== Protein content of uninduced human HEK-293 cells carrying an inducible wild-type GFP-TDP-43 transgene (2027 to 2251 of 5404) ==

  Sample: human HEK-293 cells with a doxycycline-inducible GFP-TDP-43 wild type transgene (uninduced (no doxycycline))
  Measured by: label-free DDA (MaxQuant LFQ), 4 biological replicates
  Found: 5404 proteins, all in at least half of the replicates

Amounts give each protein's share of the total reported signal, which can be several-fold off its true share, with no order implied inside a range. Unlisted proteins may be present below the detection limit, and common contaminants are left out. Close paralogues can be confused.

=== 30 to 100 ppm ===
symbol	protein
AASDHPPT	L-aminoadipate-semialdehyde dehydrogenase-phosphopantetheinyl transferase
ABCB10	ATP-binding cassette sub-family B member 10, mitochondrial
ACSL1	Long-chain-fatty-acid--CoA ligase 1
AK6	Adenylate kinase isoenzyme 6
AKAP8	A-kinase anchor protein 8
ALDH4A1	Delta-1-pyrroline-5-carboxylate dehydrogenase, mitochondrial
ALDOC	Fructose-bisphosphate aldolase C
ANAPC5	Anaphase-promoting complex subunit 5
ANAPC7	Anaphase-promoting complex subunit 7
ANKLE2	Ankyrin repeat and LEM domain-containing protein 2
AP3S1	AP-3 complex subunit sigma-1
APOO	MICOS complex subunit MIC26
ARFGAP1	ADP-ribosylation factor GTPase-activating protein 1
ARIH1	E3 ubiquitin-protein ligase ARIH1
ARPC4	Actin-related protein 2/3 complex subunit 4
ARPC5	Actin-related protein 2/3 complex subunit 5
ATPAF1	ATP synthase mitochondrial F1 complex assembly factor 1
BCKDHA	2-oxoisovalerate dehydrogenase subunit alpha, mitochondrial
BCOR	BCL-6 corepressor
BICD2	Protein bicaudal D homolog 2
BNIP1	Vesicle transport protein SEC20
BROX	BRO1 domain-containing protein BROX
BTAF1	TATA-binding protein-associated factor 172
BUB1B	Mitotic checkpoint serine/threonine-protein kinase BUB1 beta
CAMK1	Calcium/calmodulin-dependent protein kinase type 1
CAPN1	Calpain-1 catalytic subunit
CASP8	Caspase-8
CCDC71L	Coiled-coil domain-containing protein 71L
CD2BP2	CD2 antigen cytoplasmic tail-binding protein 2
CD59	CD59 glycoprotein
CDC16	Cell division cycle protein 16 homolog
CDC40	Pre-mRNA-processing factor 17
CDC42BPA	Serine/threonine-protein kinase MRCK alpha
CDK12	Cyclin-dependent kinase 12
CDK5RAP3	CDK5 regulatory subunit-associated protein 3
CDK6	Cyclin-dependent kinase 6
CEP290	Centrosomal protein of 290 kDa
CHTOP	Chromatin target of PRMT1 protein
CKS2	Cyclin-dependent kinases regulatory subunit 2
CLPTM1L	Lipid scramblase CLPTM1L
CMBL	Carboxymethylenebutenolidase homolog
CNN2	Calponin-2
COPS7A	COP9 signalosome complex subunit 7a
COPZ1	Coatomer subunit zeta-1
CORO7	Coronin-7
CPSF1	Cleavage and polyadenylation specificity factor subunit 1
CPT2	Carnitine O-palmitoyltransferase 2, mitochondrial
CRABP2	Cellular retinoic acid-binding protein 2
CYCS	Cytochrome c
CYP51A1	Lanosterol 14-alpha demethylase
DDRGK1	DDRGK domain-containing protein 1
DDX41	Probable ATP-dependent RNA helicase DDX41
DDX51	ATP-dependent RNA helicase DDX51
DHCR24	Delta(24)-sterol reductase
DHX37	Probable ATP-dependent RNA helicase DHX37
DLGAP5	Disks large-associated protein 5
DNAJB6	DnaJ homolog subfamily B member 6
DNAJC11	DnaJ homolog subfamily C member 11
DNAJC3	DnaJ homolog subfamily C member 3
DOCK7	Dedicator of cytokinesis protein 7
DUSP3	Dual specificity protein phosphatase 3
EBP	3-beta-hydroxysteroid-Delta(8),Delta(7)-isomerase
EGLN1	Egl nine homolog 1
EIF2AK4	eIF-2-alpha kinase GCN2
EIF2B5	Translation initiation factor eIF2B subunit epsilon
EIF2D	Eukaryotic translation initiation factor 2D
ELOA	Elongin-A
EXOC8	Exocyst complex component 8
FAM114A2	Protein FAM114A2
FANCD2	Fanconi anemia group D2 protein
FAR1	Fatty acyl-CoA reductase 1
FDXR	NADPH:adrenodoxin oxidoreductase, mitochondrial
FXN	Frataxin, mitochondrial
GABARAPL2	Gamma-aminobutyric acid receptor-associated protein-like 2
GABPA	GA-binding protein alpha chain
GALNT2	Polypeptide N-acetylgalactosaminyltransferase 2
GCSH	Glycine cleavage system H protein, mitochondrial
GEMIN6	Gem-associated protein 6
GINS2	DNA replication complex GINS protein PSF2
GLDC	Glycine dehydrogenase (decarboxylating), mitochondrial
GLMN	Glomulin
GLRX5	Glutaredoxin-related protein 5, mitochondrial
GLYR1	Cytokine-like nuclear factor N-PAC
GNS	N-acetylglucosamine-6-sulfatase
GOLGA2	Golgin subfamily A member 2
GPSM1	G-protein-signaling modulator 1
GSTK1	Glutathione S-transferase kappa 1
GTF2F1	General transcription factor IIF subunit 1
GTF3C4	General transcription factor 3C polypeptide 4
GTPBP10	GTP-binding protein 10
H1-0	Histone H1.0
HAGH	Hydroxyacylglutathione hydrolase, mitochondrial
HGH1	Protein HGH1 homolog
HNRNPH2	Heterogeneous nuclear ribonucleoprotein H2
HOOK1	Protein Hook homolog 1
IBA57	Iron-sulfur cluster assembly factor IBA57, mitochondrial
IGBP1	Immunoglobulin-binding protein 1
IMPA1	Inositol monophosphatase 1
INCENP	Inner centromere protein
IPO9	Importin-9
IRF2BP1	Interferon regulatory factor 2-binding protein 1
ITPR3	Inositol 1,4,5-trisphosphate-gated calcium channel ITPR3
KIF20A	Kinesin-like protein KIF20A
KIF20B	Kinesin-like protein KIF20B
KIFC1	Kinesin-like protein KIFC1
KYAT3	Kynurenine--oxoglutarate transaminase 3
LCLAT1	Lysocardiolipin acyltransferase 1
LEMD3	Inner nuclear membrane protein Man1
LEO1	RNA polymerase-associated protein LEO1
LLGL1	Lethal(2) giant larvae protein homolog 1
LSS	Lanosterol synthase
LTN1	E3 ubiquitin-protein ligase listerin
MAGED2	Melanoma-associated antigen D2
MAP1LC3B/MAP1LC3B2/MAP1LC3A	Microtubule-associated protein 1 light chain 3 beta
MAP2K1	Dual specificity mitogen-activated protein kinase kinase 1
METTL2B	tRNA N(3)-cytidine methyltransferase METTL2B
MFAP1	Microfibrillar-associated protein 1
MPRIP	Myosin phosphatase Rho-interacting protein
MRPL17	Large ribosomal subunit protein bL17m
MRPL43	Large ribosomal subunit protein mL43
MRPL49	Large ribosomal subunit protein mL49
MRPL50	Large ribosomal subunit protein mL50
MRPS15	Small ribosomal subunit protein uS15m
MRPS16	Small ribosomal subunit protein bS16m
MRPS17	Small ribosomal subunit protein uS17m
MRPS18B	Small ribosomal subunit protein mS40
MRPS9	Small ribosomal subunit protein uS9m
MRRF	Ribosome-recycling factor, mitochondrial
MTOR	Serine/threonine-protein kinase mTOR
MTX1	Metaxin-1
MYH14	Myosin-14
NCLN	BOS complex subunit NCLN
NDUFB10	NADH dehydrogenase [ubiquinone] 1 beta subcomplex subunit 10
NDUFS4	NADH dehydrogenase [ubiquinone] iron-sulfur protein 4, mitochondrial
NEDD8	Ubiquitin-like protein NEDD8
NIP7	60S ribosome subunit biogenesis protein NIP7 homolog
NTPCR	Cancer-related nucleoside-triphosphatase
NUDCD2	NudC domain-containing protein 2
NUP37	Nucleoporin Nup37
NUP85	Nuclear pore complex protein Nup85
NUSAP1	Nucleolar and spindle-associated protein 1
ORC2	Origin recognition complex subunit 2
PALLD	Palladin
PALS2	Protein PALS2
PAPSS2	Bifunctional 3'-phosphoadenosine 5'-phosphosulfate synthase 2
PAXBP1	PAX3- and PAX7-binding protein 1
PDCD2L	Programmed cell death protein 2-like
PEG10	Retrotransposon-derived protein PEG10
PHF8	Histone lysine demethylase PHF8
PI4K2A	Phosphatidylinositol 4-kinase type 2-alpha
PML	Protein PML
POFUT1	GDP-fucose protein O-fucosyltransferase 1
POLE	DNA polymerase epsilon catalytic subunit A
POLE3	DNA polymerase epsilon subunit 3
POLR3A	DNA-directed RNA polymerase III subunit RPC1
POMP	Proteasome maturation protein
POR	NADPH--cytochrome P450 reductase
PPIH	Peptidyl-prolyl cis-trans isomerase H
PPP1R2/PPP1R2B	Protein phosphatase inhibitor 2
PRP4K	Serine/threonine-protein kinase PRP4 homolog
PRPF38A	Pre-mRNA-splicing factor 38A
PTGES2	Prostaglandin E synthase 2
PTK7	Inactive tyrosine-protein kinase 7
QRICH1	Transcriptional regulator QRICH1
RAB6A	Ras-related protein Rab-6A
RAB9A	Ras-related protein Rab-9A
RAP1GDS1	Rap1 GTPase-GDP dissociation stimulator 1
RAVER1	Ribonucleoprotein PTB-binding 1
RBBP9	Serine hydrolase RBBP9
RBM42	RNA-binding protein 42
RDH11	Retinol dehydrogenase 11
REPS1	RalBP1-associated Eps domain-containing protein 1
RNF126	E3 ubiquitin-protein ligase RNF126
RNGTT	mRNA-capping enzyme
RNMT	mRNA cap guanine-N(7) methyltransferase
RPRD2	Regulation of nuclear pre-mRNA domain-containing protein 2
RRP8	Ribosomal RNA-processing protein 8
RSF1	Remodeling and spacing factor 1
SCAMP1	Secretory carrier-associated membrane protein 1
SCIN	Scinderin
SEC23A	Protein transport protein Sec23A
SEC24D	Protein transport protein Sec24D
SF3B5	Splicing factor 3B subunit 5
SFSWAP	Splicing factor, suppressor of white-apricot homolog
SKA3	Spindle and kinetochore-associated protein 3
SLC25A10	Mitochondrial dicarboxylate carrier
SLU7	Pre-mRNA-splicing factor SLU7
SMARCE1	SWI/SNF-related matrix-associated actin-dependent regulator of chromatin subfamily E member 1
SNRPF	Small nuclear ribonucleoprotein F
SNX12	Sorting nexin-12
SNX27	Sorting nexin-27
SNX5	Sorting nexin-5
SPC24	Kinetochore protein Spc24
STAMBP	STAM-binding protein
TBC1D15	TBC1 domain family member 15
TBRG4	FAST kinase domain-containing protein 4
TERF2IP	Telomeric repeat-binding factor 2-interacting protein 1
TEX264	Testis-expressed protein 264
THOC5	THO complex subunit 5
THUMPD3	tRNA (guanine(6)-N(2))-methyltransferase THUMP3
TKFC	Triokinase/FMN cyclase
TOPBP1	DNA topoisomerase 2-binding protein 1
TPD52	Tumor protein D52
TRIP12	E3 ubiquitin-protein ligase TRIP12
TRRAP	Transformation/transcription domain-associated protein
TRUB1	Pseudouridylate synthase TRUB1
TTN	Titin
UBE2G1	Ubiquitin-conjugating enzyme E2 G1
UBE2V2	Ubiquitin-conjugating enzyme E2 variant 2
UBL4A	Ubiquitin-like protein 4A
UBLCP1	Ubiquitin-like domain-containing CTD phosphatase 1
UCK2	Uridine-cytidine kinase 2
UQCC2	Ubiquinol-cytochrome c reductase complex assembly factor 2
URB1	Nucleolar pre-ribosomal-associated protein 1
URI1	Unconventional prefoldin RPB5 interactor 1
USP48	Ubiquitin carboxyl-terminal hydrolase 48
VIRMA	Protein virilizer homolog
WASHC2A/WASHC2C	WASH complex subunit 2A
WDHD1	WD repeat and HMG-box DNA-binding protein 1
WDR46	WD repeat-containing protein 46
YTHDF3	YTH domain-containing family protein 3
ZMYM2	Zinc finger MYM-type protein 2
ZMYM4	Zinc finger MYM-type protein 4
ZNF622	Cytoplasmic 60S subunit biogenesis factor ZNF622
ZNF711	Zinc finger protein 711